Staphylococcus aureus SAUSA300_0958 – Transcriptional regulator

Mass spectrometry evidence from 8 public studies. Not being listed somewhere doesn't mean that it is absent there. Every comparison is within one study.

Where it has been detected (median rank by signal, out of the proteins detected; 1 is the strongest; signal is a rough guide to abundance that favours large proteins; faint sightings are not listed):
cultured cells [no. 620 of 1400 (6 studies, 470 to 1100)]

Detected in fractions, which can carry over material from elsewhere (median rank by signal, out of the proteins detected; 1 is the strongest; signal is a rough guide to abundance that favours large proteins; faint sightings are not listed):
cultured cells, culture medium [no. 100 of 950 (2 studies, 94 to 110)]

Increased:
500 µM 2,2-dipyridyl (6 h) vs untreated — Staphylococcus aureus USA300 LAC wild-type cells grown in TSB — 1.6x (n=3)
6 µM L15 (5 h) vs DMSO — Staphylococcus aureus USA300 Lac (JE2) cells — 3.4x (n=4)
cefazolin (16 µg/mL) vs untreated — Staphylococcus aureus USA300 JE2 cultures in BHI broth — 2.1x (n=3)
growth in milk vs growth on BHI — Staphylococcus aureus JE2 (MRSA) cultures grown on agar — 1.5x (n=5)
growth in milk vs growth on bovine serum — Staphylococcus aureus JE2 (MRSA) cultures grown on agar — 3.6x (n=5)

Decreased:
growth on bovine serum vs growth on BHI — Staphylococcus aureus JE2 (MRSA) cultures grown on agar — 2x (n=5)